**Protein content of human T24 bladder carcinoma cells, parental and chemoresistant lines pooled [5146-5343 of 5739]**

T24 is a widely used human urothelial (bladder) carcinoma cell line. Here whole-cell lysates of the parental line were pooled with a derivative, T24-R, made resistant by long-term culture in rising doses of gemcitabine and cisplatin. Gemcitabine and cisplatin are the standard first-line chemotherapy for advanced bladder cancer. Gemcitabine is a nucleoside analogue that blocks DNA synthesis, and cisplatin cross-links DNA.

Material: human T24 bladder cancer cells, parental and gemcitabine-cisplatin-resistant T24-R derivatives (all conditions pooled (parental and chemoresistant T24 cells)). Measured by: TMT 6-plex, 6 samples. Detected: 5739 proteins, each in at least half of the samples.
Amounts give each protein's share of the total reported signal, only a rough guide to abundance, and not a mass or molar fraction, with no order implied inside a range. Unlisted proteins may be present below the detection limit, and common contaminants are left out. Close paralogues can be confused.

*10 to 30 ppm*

| gene or accession | description |
| --- | --- |
| A0A140VJP8 | Metallothionein |
| A8K4K4 | Non-specific serine/threonine protein kinase |
| A8KA33 | cDNA FLJ76690, highly similar to Homo sapiens neuronal protein isoform a mRNA |
| ACYP1 | Acylphosphatase |
| ALG3 | Dol-P-Man:Man(5)GlcNAc(2)-PP-Dol alpha-1,3-mannosyltransferase |
| AMOTL2 | Angiomotin-like protein 2 |
| ANAPC10 | Anaphase-promoting complex subunit 10 |
| APOE | Apolipoprotein E isoform 4 |
| ARRB2 | Beta-arrestin-2 |
| ARRDC1 | Arrestin domain-containing protein 1 |
| ATE1 | Arginyl-tRNA--protein transferase 1 |
| ATXN7L3B | Ataxin-7-like protein 3B |
| B2R5P6 | Thioredoxin-disulfide reductase |
| B2R649 | 3-hydroxy-3-methylglutaryl coenzyme A reductase |
| B2R6W9 | cDNA, FLJ93157, highly similar to Homo sapiens SH3KBP1 binding protein 1 (SHKBP1), mRNA |
| B2RA15 | Inhibitor of growth protein |
| B2RC53 | Alpha-(1,3)-fucosyltransferase |
| B3KQG1 | cDNA FLJ90400 fis, clone NT2RP2005941, highly similar to Paired box protein Pax-6 |
| B4DKT3 | cDNA FLJ58390, highly similar to Aldo-keto reductase family 1 member C3homolog |
| B4DKV4 | cDNA FLJ60647, highly similar to Keratin, type II cytoskeletal 6B |
| B4DM27 | cDNA FLJ54637, highly similar to Homo sapiens BAT2 domain containing 1 (BAT2D1), mRNA |
| B4DN17 | Methenyltetrahydrofolate synthase domain-containing protein |
| B4DPV8 | cDNA FLJ51928, highly similar to Keratinocytes-associated transmembrane protein 2 |
| B4DPY0 | Glutathione peroxidase |
| B4DRJ1 | cDNA FLJ55041, highly similar to 2-hydroxyphytanoyl-CoA lyase |
| B4DVB5 | E3 ubiquitin-protein ligase RING1 |
| B4DWB0 | cDNA FLJ59772, highly similar to Nucleotide-binding protein-like |
| B4DXF5 | cDNA FLJ51370, highly similar to Kelch-like protein 11 |
| B4E2W3 | cDNA FLJ58232, highly similar to Transducin-like enhancer protein 3 |
| B4E3Q1 | cDNA FLJ61580, highly similar to Calsyntenin-1 |
| B7Z5D6 | GATOR complex protein NPRL3 |
| B8XCX8 | EPC1/ASXL2b fusion protein |
| BAP1 | Ubiquitin carboxyl-terminal hydrolase |
| BRCA1 | Breast cancer type 1 susceptibility protein |
| BSDC1 | BSD domain-containing protein 1 |
| CCNL1 | Cyclin-L1 |
| CCT6B | T-complex protein 1 subunit zeta-2 |
| CDC45 | Cell division control protein 45 homolog |
| CDKN2A | Tumor suppressor ARF |
| CENPB | Major centromere autoantigen B |
| CHURC1-FNTB | Protein farnesyltransferase subunit beta |
| CKS2 | Cyclin-dependent kinases regulatory subunit 2 |
| CMTR2 | Cap-specific mRNA (nucleoside-2'-O-)-methyltransferase 2 |
| COMMD2 | COMM domain-containing protein 2 |
| COX18 | Cytochrome c oxidase assembly protein COX18, mitochondrial |
| COX7B | Cytochrome c oxidase subunit 7B, mitochondrial |
| CPNE8 | Copine-8 |
| CROT | Peroxisomal carnitine O-octanoyltransferase |
| CTSV | Cathepsin L2 |
| CYBRD1 | Plasma membrane ascorbate-dependent reductase CYBRD1 |
| CYLD | Ubiquitin carboxyl-terminal hydrolase CYLD |
| CYTH1 | Cytohesin-1 |
| D2DXM9 | Nuclear factor 1 |
| DCAF15 | DDB1- and CUL4-associated factor 15 |
| DCAKD | Dephospho-CoA kinase domain-containing protein |
| DICER1 | Endoribonuclease Dicer |
| DKFZp686A13234 | Uncharacterized protein DKFZp686A13234 |
| DKFZp686N1969 | Uncharacterized protein DKFZp686N1969 |
| DNAAF2 | Protein kintoun |
| DNAJB4 | DnaJ homolog subfamily B member 4 |
| DNAL1 | Dynein axonemal light chain 1 |
| DNLZ | DNL-type zinc finger protein |
| E5RGS7 | LIM zinc-binding domain-containing protein |
| E9PSI1 | Transmembrane 9 superfamily member |
| EBP | Emopamil binding protein |
| EI24 | Etoposide-induced protein 2.4 homolog |
| ENOSF1 | L-fuconate dehydratase |
| EPB41L5 | Band 4.1-like protein 5 |
| EVA1B | Protein eva-1 homolog B |
| FAM193A | Protein FAM193A |
| FBXL20 | F-box/LRR-repeat protein 20 |
| FBXO28 | F-box only protein 28 |
| FDX2 | Ferredoxin-2, mitochondrial |
| FILIP1L | Filamin A-interacting protein 1-like |
| GEMIN2 | Gem-associated protein 2 |
| H2AC25 | Histone H2A type 3 |
| HAUS6 | HAUS augmin-like complex subunit 6 |
| HAX1 | HCLS1-associated protein X-1 |
| HNRNPL | Heterogeneous nuclear ribonucleoprotein L |
| HSP90AB4P | Putative heat shock protein HSP 90-beta 4 |
| ID1 | DNA-binding protein inhibitor ID-1 |
| IER3IP1 | Immediate early response 3-interacting protein 1 |
| IFT70A | Intraflagellar transport protein 70A |
| INPP5B | Type II inositol 1,4,5-trisphosphate 5-phosphatase |
| ISG20 | Interferon-stimulated gene 20 kDa protein |
| ISOC2 | Isochorismatase domain-containing protein 2 |
| IVNS1ABP | Influenza virus NS1A-binding protein |
| KIF13B | Kinesin family member 13B, isoform CRA_a |
| LPCAT3 | Lysophospholipid acyltransferase 5 |
| MAP3K3 | Mitogen-activated protein kinase kinase kinase 3 |
| MASTL | Serine/threonine-protein kinase greatwall |
| MBNL1 | Muscleblind-like protein 1 |
| MED11 | Mediator of RNA polymerase II transcription subunit 11 |
| MED17 | Mediator of RNA polymerase II transcription subunit 17 |
| METTL9 | Protein-L-histidine N-pros-methyltransferase |
| MRPL27 | 39S ribosomal protein L27, mitochondrial |
| MRPL33 | Large ribosomal subunit protein bL33m |
| MRPL34 | Large ribosomal subunit protein bL34m |
| MRPS14 | Small ribosomal subunit protein uS14m |
| MSLN | Mesothelin |
| MUL1 | Mitochondrial ubiquitin ligase activator of NFKB 1 |
| NAB1 | NGFI-A binding protein 1 (EGR1 binding protein 1), isoform CRA_b |
| NACC2 | Nucleus accumbens-associated protein 2 |
| NAGA | Alpha-N-acetylgalactosaminidase |
| NAT9 | Alpha/beta-tubulin-N-acetyltransferase 9 |
| NBR1 | Next to BRCA1 gene 1 protein |
| NDUFA11 | NADH dehydrogenase [ubiquinone] 1 alpha subcomplex subunit 11 |
| NDUFB4 | NADH dehydrogenase [ubiquinone] 1 beta subcomplex subunit 4 |
| NFIB | Nuclear factor 1 |
| NGDN | Neuroguidin |
| NKIRAS2 | NFKB inhibitor interacting Ras-like 2, isoform CRA_b |
| NRF1 | Nuclear respiratory factor 1, isoform CRA_a |
| NTHL1 | Endonuclease III-like protein 1 |
| NXT1 | NTF2-related export protein 1 |
| P3H2 | Prolyl 3-hydroxylase 2 |
| P4HA1 | Procollagen-proline 4-dioxygenase |
| PAN3 | PAN2-PAN3 deadenylation complex subunit PAN3 |
| PANK2 | Pantothenate kinase 2, mitochondrial |
| PCBP2 | Poly(rC)-binding protein 2 |
| PCMTD2 | Protein-L-isoaspartate O-methyltransferase domain-containing protein 2 |
| PHC2 | Polyhomeotic-like protein 2 |
| PI4K2B | Phosphatidylinositol 4-kinase type 2-beta |
| PIGN | GPI ethanolamine phosphate transferase 1 |
| PISD | Phosphatidylserine decarboxylase proenzyme, mitochondrial |
| PKM2 | Pyruvate kinase |
| PKMYT1 | Membrane-associated tyrosine- and threonine-specific cdc2-inhibitory kinase |
| PLEKHM1 | Pleckstrin homology domain-containing family M member 1 |
| PLXNA2 | Plexin-A2 |
| POLR2K | Polymerase (RNA) II (DNA directed) polypeptide K, 7.0kDa, isoform CRA_a |
| PPP3R1 | Calcineurin subunit B type 1 |
| PPT2 | HCG1999928, isoform CRA_a |
| PRUNE1 | Exopolyphosphatase PRUNE1 |
| Q53EV2 | DNA polymerase |
| Q53FV8 | Presenilin |
| Q53HP8 | Transcription factor JunB |
| Q59EM2 | Uncharacterized protein |
| Q8WZ56 | Serine/threonine-protein phosphatase |
| Q9H8R6 | cDNA FLJ13293 fis, clone OVARC1001188 |
| RAB11FIP1 | Rab11 family-interacting protein 1 |
| RAB3IL1 | Guanine nucleotide exchange factor for Rab-3A |
| RAI17 | Retinoic acid induced 17, isoform CRA_a |
| RALY | RNA-binding protein Raly |
| RIOK3 | Serine/threonine-protein kinase RIO3 |
| RMND1 | Required for meiotic nuclear division protein 1 homolog |
| RNF187 | E3 ubiquitin-protein ligase RNF187 |
| RNF19A | E3 ubiquitin-protein ligase RNF19A |
| RPL26L1 | Ribosomal protein uL24-like |
| RPS19BP1 | Active regulator of SIRT1 |
| RRN3 | RNA polymerase I-specific transcription initiation factor RRN3 |
| SAP130 | Histone deacetylase complex subunit SAP130 |
| SEC61A2 | Protein transport protein Sec61 subunit alpha isoform 2 |
| SGOL1 | Shugoshin-like 1 (S. pombe), isoform CRA_a |
| SIPA1L3 | Signal-induced proliferation-associated 1-like protein 3 |
| SLC38A9 | Sodium-coupled neutral amino acid transporter 9 |
| SLC7A2 | Cationic amino acid transporter 2 |
| SMYD2 | SMYD2 protein |
| SNTA1 | Alpha-1-syntrophin |
| SNW1 | SNW domain-containing protein 1 |
| SPIRE1 | Protein spire homolog 1 |
| SPTBN2 | Spectrin beta chain |
| STBD1 | Starch-binding domain-containing protein 1 |
| STRADA | STE20-related kinase adapter protein alpha |
| SUFU | Suppressor of fused homolog |
| SUMF1 | Formylglycine-generating enzyme |
| SUMO1 | Small ubiquitin-related modifier |
| SYF2 | Pre-mRNA-splicing factor SYF2 |
| TANGO6 | Transport and Golgi organization protein 6 homolog |
| TCEB3 | Elongin-A |
| TFAP2A | Transcription factor AP-2-alpha |
| TIMM17B | Mitochondrial import inner membrane translocase subunit Tim17-B |
| TMEM126B | Complex I assembly factor TMEM126B, mitochondrial |
| TMEM237 | Alternative protein TMEM237 |
| TMEM59 | TMEM59 protein |
| TMEM87B | Transmembrane protein 87B |
| TNK1 | Non-receptor tyrosine-protein kinase TNK1 |
| TRIML2 | Probable E3 ubiquitin-protein ligase TRIML2 |
| TSC22D2 | TSC22 domain family protein 2 |
| TSPAN3 | Tetraspanin-3 |
| TSR2 | Pre-rRNA-processing protein TSR2 homolog |
| TTC26 | Intraflagellar transport protein 56 |
| TUT4 | Terminal uridylyltransferase 4 |
| U3KQP1 | Asparagine synthetase domain-containing protein 1 |
| UBTD2 | Ubiquitin domain-containing protein 2 |
| UBXN2B | UBX domain-containing protein 2B |
| UGP2 | UTP--glucose-1-phosphate uridylyltransferase |
| UGT8 | 2-hydroxyacylsphingosine 1-beta-galactosyltransferase |
| UNC93B1 | Protein unc-93 homolog B1 |
| UQCC3 | Ubiquinol-cytochrome-c reductase complex assembly factor 3 |
| USP34 | Ubiquitin carboxyl-terminal hydrolase 34 |
| VANGL1 | Vang-like protein 1 |
| VMP1 | Vacuole membrane protein 1 |
| VPS26B | Vacuolar protein sorting 26 homolog B (Yeast), isoform CRA_a |
| VPS29 | Vacuolar protein sorting-associated protein 29 |
| WRAP53 | Telomerase Cajal body protein 1 |
| WWC2 | Protein WWC2 |
| ZHX2 | Zinc fingers and homeoboxes protein 2 |
| ZNF143 | Zinc finger protein 143 |
| ZNG1B | Zinc-regulated GTPase metalloprotein activator 1B |